## At1g66800, NAD(P)-binding Rossmann-fold superfamily protein in Arabidopsis thaliana

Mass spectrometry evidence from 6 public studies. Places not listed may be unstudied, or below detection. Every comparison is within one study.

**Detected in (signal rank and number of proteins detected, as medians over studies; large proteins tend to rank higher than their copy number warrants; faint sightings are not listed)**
- root [rank 1200 of 7100 (4 studies, 760 to 2200)]
- seedling [rank 3400 of 6100 (1 study)]

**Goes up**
- nitrogen starvation vs control with nitrogen — Arabidopsis thaliana Col-0 plants — 3.2x (n=4)
- nitrogen starvation vs control with nitrogen, in atg5 knockout — Arabidopsis thaliana plants — 2x (n=4)